# yafK Putative L,D-transpeptidase YafK, Escherichia coli

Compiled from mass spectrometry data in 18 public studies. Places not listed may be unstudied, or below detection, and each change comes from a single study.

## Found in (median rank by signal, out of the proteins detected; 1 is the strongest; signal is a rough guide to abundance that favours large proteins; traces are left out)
* cultured cells (Escherichia coli with Escherichia virus T7)  no. 1100 of 2700 (1 study)
* cultured cells  no. 1200 of 2200 (12 studies, middle half 980 to 1500)
* biofilm  no. 1600 of 2400 (1 study)

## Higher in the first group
* 45 min outgrowth vs stationary phase (0 min), in Escherichia coli K-12 cells growing in LB: quantified only in 45 min (n=2)
* 90 min outgrowth vs stationary phase (0 min), in Escherichia coli K-12 cells growing in LB: quantified only in 90 min (n=2)
* 15 min outgrowth vs stationary phase (0 min), in Escherichia coli K-12 cells growing in LB: quantified only in 15 min (n=2)
* hfq deletion vs wild type, in Escherichia coli K-12 MG1655 cells grown in Gutnick minimal medium and nitrogen-starved for 24 h: 1.5x (n=3)
* lon E240K suppressor vs rnpA49 parent, both at 40 C, in Escherichia coli K-12 MG1655 cultures: 1.7x (n=2)
* 5x rnpA49 amplification vs rnpA49 parent, both at 40 C, in Escherichia coli K-12 MG1655 cultures: 1.4x (n=2)

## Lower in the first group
* editing-deficient IleRS vs wild-type IleRS, both with clpB deletion and valine added, in Escherichia coli K-12 cells: 1.7x (n=4)
* editing-deficient IleRS vs wild-type IleRS, both with clpB deletion and norvaline added, in Escherichia coli K-12 cells: 1.6x (n=4)
* norvaline added vs no addition, editing-deficient IleRS with clpB deletion, in Escherichia coli K-12 cells: 1.9x (n=4)
* norvaline added vs no addition, editing-deficient IleRS, in Escherichia coli K-12 cells: 1.8x (n=4)
* fur ryhB double deletion vs wild type, anaerobic growth, in uropathogenic Escherichia coli CFT073 cells grown in MOPS glucose minimal medium: 2.2x (n=3)
* carbon starvation (4 h in M9 salts without carbon) vs exponential growth in LB, in Escherichia coli K-12 cultures grown in LB: quantified only in exponential (n=2)
* rpoB H526Y mutant vs wild type, in Escherichia coli MG1655 cultures grown to mid-log phase: 3.9x (n=3)
* exponential phase vs lag phase, in Escherichia coli K-12 DH5α cells grown in M9LB medium: 1.9x (n=3)
* early stationary phase vs exponential phase, in Escherichia coli K-12 DH5α cells grown in M9LB medium: 1.7x (n=3)
* exponential phase vs lag phase, in OOPS interphase (protein-RNA adducts) from UV-cross-linked Escherichia coli K-12 DH5α cells grown in M9LB medium: 1.8x (n=3)
* glucose plus casamino acids vs glucose only, strain LY177, in Escherichia coli cells grown in M9 minimal medium: 1.9x (n=3)